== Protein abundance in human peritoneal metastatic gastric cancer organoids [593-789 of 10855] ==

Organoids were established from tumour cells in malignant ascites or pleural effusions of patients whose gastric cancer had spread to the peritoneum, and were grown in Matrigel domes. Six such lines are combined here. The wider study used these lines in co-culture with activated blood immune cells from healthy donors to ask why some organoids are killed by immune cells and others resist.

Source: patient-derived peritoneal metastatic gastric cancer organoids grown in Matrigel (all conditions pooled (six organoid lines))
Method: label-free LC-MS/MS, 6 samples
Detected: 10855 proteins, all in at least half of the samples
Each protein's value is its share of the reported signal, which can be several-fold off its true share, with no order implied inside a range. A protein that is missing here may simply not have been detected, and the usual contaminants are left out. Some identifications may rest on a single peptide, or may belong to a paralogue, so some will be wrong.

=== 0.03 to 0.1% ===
{"gene": "ANXA10", "protein_name": "Annexin A10"}
{"gene": "ARPC1B", "protein_name": "Actin-related protein 2/3 complex subunit 1B"}
{"gene": "BLVRB", "protein_name": "Flavin reductase (NADPH)"}
{"gene": "CACYBP", "protein_name": "Calcyclin-binding protein"}
{"gene": "CD9", "protein_name": "CD9 antigen"}
{"gene": "CDC37", "protein_name": "Hsp90 co-chaperone Cdc37"}
{"gene": "CNDP2", "protein_name": "Cytosolic non-specific dipeptidase"}
{"gene": "CRIP1", "protein_name": "Cysteine-rich protein 1"}
{"gene": "CXADR", "protein_name": "Coxsackievirus and adenovirus receptor"}
{"gene": "CYB5A", "protein_name": "Cytochrome b5"}
{"gene": "DNAH1", "protein_name": "Dynein axonemal heavy chain 1"}
{"gene": "DNAH8", "protein_name": "Dynein axonemal heavy chain 8"}
{"gene": "EIF4B", "protein_name": "Eukaryotic translation initiation factor 4B"}
{"gene": "HEXB", "protein_name": "Beta-hexosaminidase subunit beta"}
{"gene": "KHSRP", "protein_name": "Far upstream element-binding protein 2"}
{"gene": "LAMP2", "protein_name": "Lysosome-associated membrane glycoprotein 2"}
{"gene": "NOLC1", "protein_name": "Nucleolar and coiled-body phosphoprotein 1"}
{"gene": "OGDH", "protein_name": "2-oxoglutarate dehydrogenase complex component E1"}
{"gene": "PSAT1", "protein_name": "Phosphoserine aminotransferase"}
{"gene": "RTCB", "protein_name": "RNA-splicing ligase RtcB homolog"}
{"gene": "SPNS2", "protein_name": "Sphingosine-1-phosphate transporter SPNS2"}
{"gene": "SQSTM1", "protein_name": "Sequestosome-1"}
{"gene": "TAPBP", "protein_name": "Tapasin"}
{"gene": "TINAGL1", "protein_name": "Tubulointerstitial nephritis antigen-like"}
{"gene": "TM9SF3", "protein_name": "Transmembrane 9 superfamily member 3"}
{"gene": "TTC13", "protein_name": "Tetratricopeptide repeat protein 13"}

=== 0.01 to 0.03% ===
{"gene": "ABCD3", "name": "ATP-binding cassette sub-family D member 3"}
{"gene": "ABHD11", "name": "sn-1-specific diacylglycerol lipase ABHD11"}
{"gene": "ACTR1A", "name": "Alpha-centractin"}
{"gene": "AGR3", "name": "Anterior gradient protein 3"}
{"gene": "AP2B1", "name": "AP-2 complex subunit beta"}
{"gene": "AP2M1", "name": "AP-2 complex subunit mu"}
{"gene": "AP2S1", "name": "AP-2 complex subunit sigma"}
{"gene": "APC2", "name": "Adenomatous polyposis coli protein 2"}
{"gene": "APOE", "name": "Apolipoprotein E"}
{"gene": "APRT", "name": "Adenine phosphoribosyltransferase"}
{"gene": "ARL6IP5", "name": "PRA1 family protein 3"}
{"gene": "ARPC2", "name": "Actin-related protein 2/3 complex subunit 2"}
{"gene": "ASPH", "name": "Aspartyl/asparaginyl beta-hydroxylase"}
{"gene": "ATP5PB", "name": "ATP synthase peripheral stalk subunit b, mitochondrial"}
{"gene": "ATP6V1A", "name": "V-type proton ATPase catalytic subunit A"}
{"gene": "ATXN2", "name": "Ataxin-2"}
{"gene": "BDH1", "name": "D-beta-hydroxybutyrate dehydrogenase, mitochondrial"}
{"gene": "BUB3", "name": "Mitotic checkpoint protein BUB3"}
{"gene": "CALU", "name": "Calumenin"}
{"gene": "CAPG", "name": "Macrophage-capping protein"}
{"gene": "CAST", "name": "Calpastatin"}
{"gene": "CBR1", "name": "Carbonyl reductase [NADPH] 1"}
{"gene": "CD59", "name": "CD59 glycoprotein"}
{"gene": "CDK12", "name": "Cyclin-dependent kinase 12"}
{"gene": "CES2", "name": "Cocaine esterase"}
{"gene": "CHCHD2", "name": "Coiled-coil-helix-coiled-coil-helix domain-containing protein 2"}
{"gene": "CHMP4B", "name": "Charged multivesicular body protein 4b"}
{"gene": "COPB1", "name": "Coatomer subunit beta"}
{"gene": "COPG1", "name": "Coatomer subunit gamma-1"}
{"gene": "COTL1", "name": "Coactosin-like protein"}
{"gene": "CPT1A", "name": "Carnitine O-palmitoyltransferase 1, liver isoform"}
{"gene": "CSE1L", "name": "Exportin-2"}
{"gene": "CSNK1A1", "name": "Casein kinase I isoform alpha"}
{"gene": "CYB5R3", "name": "NADH-cytochrome b5 reductase 3"}
{"gene": "CYP2S1", "name": "Cytochrome P450 2S1"}
{"gene": "DAZAP1", "name": "DAZ-associated protein 1"}
{"gene": "DDAH1", "name": "N(G),N(G)-dimethylarginine dimethylaminohydrolase 1"}
{"gene": "DDT", "name": "D-dopachrome decarboxylase"}
{"gene": "DEK", "name": "Protein DEK"}
{"gene": "DHCR7", "name": "7-dehydrocholesterol reductase"}
{"gene": "DHRS9", "name": "Dehydrogenase/reductase SDR family member 9"}
{"gene": "DLAT", "name": "Dihydrolipoyllysine-residue acetyltransferase component of pyruvate dehydrogenase complex, mitochondrial"}
{"gene": "DLD", "name": "Dihydrolipoyl dehydrogenase, mitochondrial"}
{"gene": "DNAJA1", "name": "DnaJ homolog subfamily A member 1"}
{"gene": "DNAJB1", "name": "DnaJ homolog subfamily B member 1"}
{"gene": "DNM1", "name": "Dynamin-1"}
{"gene": "DPP4", "name": "Dipeptidyl peptidase 4"}
{"gene": "DSP", "name": "Desmoplakin"}
{"gene": "DYNC1H1", "name": "Cytoplasmic dynein 1 heavy chain 1"}
{"gene": "DYNLL1", "name": "Dynein light chain 1, cytoplasmic"}
{"gene": "EBP", "name": "3-beta-hydroxysteroid-Delta(8),Delta(7)-isomerase"}
{"gene": "ECI1", "name": "Enoyl-CoA delta isomerase 1, mitochondrial"}
{"gene": "EIF2S1", "name": "Eukaryotic translation initiation factor 2 subunit 1"}
{"gene": "EIF3A", "name": "Eukaryotic translation initiation factor 3 subunit A"}
{"gene": "EIF4A3", "name": "Eukaryotic initiation factor 4A-III"}
{"gene": "ELOB", "name": "Elongin-B"}
{"gene": "EPHX1", "name": "Epoxide hydrolase 1"}
{"gene": "EPRS1", "name": "Bifunctional glutamate/proline--tRNA ligase"}
{"gene": "ETF1", "name": "Eukaryotic peptide chain release factor subunit 1"}
{"gene": "FAM3C", "name": "Protein FAM3C"}
{"gene": "FARSB", "name": "Phenylalanine--tRNA ligase beta subunit"}
{"gene": "FDPS", "name": "Farnesyl pyrophosphate synthase"}
{"gene": "FKBP4", "name": "Peptidyl-prolyl cis-trans isomerase FKBP4"}
{"gene": "FTH1", "name": "Ferritin heavy chain"}
{"gene": "FUBP1", "name": "Far upstream element-binding protein 1"}
{"gene": "GPD2", "name": "Glycerol-3-phosphate dehydrogenase, mitochondrial"}
{"gene": "GPX1", "name": "Glutathione peroxidase 1"}
{"gene": "GSTK1", "name": "Glutathione S-transferase kappa 1"}
{"gene": "HDAC1", "name": "Histone deacetylase 1"}
{"gene": "HDGF", "name": "Hepatoma-derived growth factor"}
{"gene": "HIBADH", "name": "3-hydroxyisobutyrate dehydrogenase, mitochondrial"}
{"gene": "HK1", "name": "Hexokinase-1"}
{"gene": "HLA-B", "name": "HLA class I histocompatibility antigen, B alpha chain"}
{"gene": "HNRNPUL2", "name": "Heterogeneous nuclear ribonucleoprotein U-like protein 2"}
{"gene": "HOMER2", "name": "Homer protein homolog 2"}
{"gene": "HP1BP3", "name": "Heterochromatin protein 1-binding protein 3"}
{"gene": "HPRT1", "name": "Hypoxanthine-guanine phosphoribosyltransferase"}
{"gene": "HSDL2", "name": "Hydroxysteroid dehydrogenase-like protein 2"}
{"gene": "HSPA4", "name": "Heat shock 70 kDa protein 4"}
{"gene": "HSPH1", "name": "Heat shock protein 105 kDa"}
{"gene": "HTATIP2", "name": "Protein HTATIP2"}
{"gene": "IARS1", "name": "Isoleucine--tRNA ligase, cytoplasmic"}
{"gene": "IARS2", "name": "Isoleucine--tRNA ligase, mitochondrial"}
{"gene": "IDH3A", "name": "Isocitrate dehydrogenase [NAD] subunit alpha, mitochondrial"}
{"gene": "ITGA6", "name": "Integrin alpha-6"}
{"gene": "ITGB4", "name": "Integrin beta-4"}
{"gene": "KARS1", "name": "Lysine--tRNA ligase"}
{"gene": "LAD1", "name": "Ladinin-1"}
{"gene": "LBR", "name": "Delta(14)-sterol reductase LBR"}
{"gene": "LCN2", "name": "Neutrophil gelatinase-associated lipocalin"}
{"gene": "LGALS1", "name": "Galectin-1"}
{"gene": "LIMA1", "name": "LIM domain and actin-binding protein 1"}
{"gene": "LMAN1", "name": "Protein ERGIC-53"}
{"gene": "LMNB2", "name": "Lamin-B2"}
{"gene": "MARCKS", "name": "Myristoylated alanine-rich C-kinase substrate"}
{"gene": "MATR3", "name": "Matrin-3"}
{"gene": "MISP", "name": "Mitotic interactor and substrate of PLK1"}
{"gene": "MPST", "name": "3-mercaptopyruvate sulfurtransferase"}
{"gene": "NACA", "name": ""}
{"gene": "NANS", "name": "N-acetylneuraminate-9-phosphate synthase"}
{"gene": "NAP1L1", "name": "Nucleosome assembly protein 1-like 1"}
{"gene": "NARS1", "name": "Asparagine--tRNA ligase, cytoplasmic"}
{"gene": "NOP2", "name": "28S rRNA (cytosine(4447)-C(5))-methyltransferase"}
{"gene": "NOP56", "name": "Nucleolar protein 56"}
{"gene": "NOP58", "name": "Nucleolar protein 58"}
{"gene": "OAS3", "name": "2'-5'-oligoadenylate synthase 3"}
{"gene": "OAT", "name": "Ornithine aminotransferase, mitochondrial"}
{"gene": "OSTC", "name": "Oligosaccharyltransferase complex subunit OSTC"}
{"gene": "PAICS", "name": "Bifunctional phosphoribosylaminoimidazole carboxylase/phosphoribosylaminoimidazole succinocarboxamide synthetase"}
{"gene": "PCBD1", "name": "Pterin-4-alpha-carbinolamine dehydratase"}
{"gene": "PDCD6", "name": "Programmed cell death protein 6"}
{"gene": "PDCD6IP", "name": "Programmed cell death 6-interacting protein"}
{"gene": "PDHB", "name": "Pyruvate dehydrogenase E1 component subunit beta, mitochondrial"}
{"gene": "PITPNB", "name": "Phosphatidylinositol transfer protein beta isoform"}
{"gene": "PLP2", "name": "Proteolipid protein 2"}
{"gene": "PNP", "name": "Purine nucleoside phosphorylase"}
{"gene": "PON2", "name": "Serum paraoxonase/arylesterase 2"}
{"gene": "PPP1R21", "name": "Protein phosphatase 1 regulatory subunit 21"}
{"gene": "PPP2CA", "name": "Serine/threonine-protein phosphatase 2A catalytic subunit alpha isoform"}
{"gene": "PRPF8", "name": "Pre-mRNA-processing-splicing factor 8"}
{"gene": "PSAP", "name": "Prosaposin"}
{"gene": "PSMA6", "name": "Proteasome subunit alpha type-6"}
{"gene": "PSMC5", "name": "26S proteasome regulatory subunit 8"}
{"gene": "PSMD14", "name": "26S proteasome non-ATPase regulatory subunit 14"}
{"gene": "PSMD2", "name": "26S proteasome non-ATPase regulatory subunit 2"}
{"gene": "PSME3", "name": "Proteasome activator complex subunit 3"}
{"gene": "PTMA", "name": "Prothymosin alpha"}
{"gene": "RAB25", "name": "Ras-related protein Rab-25"}
{"gene": "RAB8A", "name": "Ras-related protein Rab-8A"}
{"gene": "RCC2", "name": "Protein RCC2"}
{"gene": "RNH1", "name": "Ribonuclease inhibitor"}
{"gene": "RNPS1", "name": "RNA-binding protein with serine-rich domain 1"}
{"gene": "RTN3", "name": "Reticulon-3"}
{"gene": "SEC61A1", "name": "Protein transport protein Sec61 subunit alpha isoform 1"}
{"gene": "SEC61B", "name": "Protein transport protein Sec61 subunit beta"}
{"gene": "SEPTIN2", "name": "Septin-2"}
{"gene": "SEPTIN7", "name": "Septin-7"}
{"gene": "SEPTIN9", "name": "Septin-9"}
{"gene": "SERBP1", "name": "SERPINE1 mRNA-binding protein 1"}
{"gene": "SF1", "name": "Splicing factor 1"}
{"gene": "SF3A2", "name": "Splicing factor 3A subunit 2"}
{"gene": "SF3B1", "name": "Splicing factor 3B subunit 1"}
{"gene": "SF3B3", "name": "Splicing factor 3B subunit 3"}
{"gene": "SFXN1", "name": "Sideroflexin-1"}
{"gene": "SLC3A2", "name": "Amino acid transporter heavy chain SLC3A2"}
{"gene": "SNU13", "name": "NHP2-like protein 1"}
{"gene": "SORD", "name": "Sorbitol dehydrogenase"}
{"gene": "SPCS2", "name": "Signal peptidase complex subunit 2"}
{"gene": "SPCS3", "name": "Signal peptidase complex subunit 3"}
{"gene": "SRRT", "name": "Serrate RNA effector molecule homolog"}
{"gene": "SRSF9", "name": "Serine/arginine-rich splicing factor 9"}
{"gene": "STAT1", "name": "Signal transducer and activator of transcription 1-alpha/beta"}
{"gene": "SUCLG2", "name": "Succinate--CoA ligase [GDP-forming] subunit beta, mitochondrial"}
{"gene": "SYPL1", "name": "Synaptophysin-like protein 1"}
{"gene": "TFRC", "name": "Transferrin receptor protein 1"}
{"gene": "TM9SF2", "name": "Transmembrane 9 superfamily member 2"}
{"gene": "TMCO1", "name": "Calcium load-activated calcium channel"}
{"gene": "TMED4", "name": "Transmembrane emp24 domain-containing protein 4"}
{"gene": "TMED7", "name": "Transmembrane emp24 domain-containing protein 7"}
{"gene": "TMEM205", "name": "Transmembrane protein 205"}
{"gene": "TMX1", "name": "Thioredoxin-related transmembrane protein 1"}
{"gene": "TOMM40", "name": "Mitochondrial import receptor subunit TOM40 homolog"}
{"gene": "TTLL12", "name": "Tubulin--tyrosine ligase-like protein 12"}
{"gene": "TXNL1", "name": "Thioredoxin-like protein 1"}
{"gene": "U2SURP", "name": "U2 snRNP-associated SURP motif-containing protein"}
{"gene": "UBE2D3", "name": "Ubiquitin-conjugating enzyme E2 D3"}
{"gene": "UBE2V2", "name": "Ubiquitin-conjugating enzyme E2 variant 2"}
{"gene": "USP14", "name": "Ubiquitin carboxyl-terminal hydrolase 14"}
{"gene": "VCL", "name": "Vinculin"}
{"gene": "WARS1", "name": "Tryptophan--tRNA ligase, cytoplasmic"}
{"gene": "YARS1", "name": "Tyrosine--tRNA ligase, cytoplasmic"}